== Sus scrofa MAPK9 (mitogen-activated protein kinase 9) ==

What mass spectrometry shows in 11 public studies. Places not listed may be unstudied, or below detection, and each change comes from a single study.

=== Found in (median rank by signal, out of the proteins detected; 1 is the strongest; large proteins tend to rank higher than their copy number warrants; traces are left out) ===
skeletal muscle — no. 640 of 3000 (1 study)
longissimus dorsi muscle — no. 1900 of 5100 (1 study)
granulosa cells — no. 1600 of 3100 (1 study)
ileum — no. 1700 of 3300 (1 study)
pancreas — no. 2500 of 6500 (2 studies, 1700 to 3300)
lung — no. 2400 of 6100 (1 study)
left atrium — no. 2300 of 5200 (1 study)
endometrium — no. 2400 of 5100 (1 study)
liver — no. 2800 of 5600 (1 study)
pancreatic ductal organoids — no. 3500 of 8300 (1 study)
right atrium — no. 2800 of 5200 (1 study)
left ventricle — no. 3200 of 5000 (1 study)
right ventricle — no. 3500 of 5000 (1 study)

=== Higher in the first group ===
6 months vs 0 months old, large-body Lijiang pigs [longissimus dorsi muscle of large-body Lijiang pigs]: 1.7x (n=3)
6 months vs 0 months old, small-body Lijiang pigs [longissimus dorsi muscle of small-body Lijiang pigs]: 1.9x (n=3)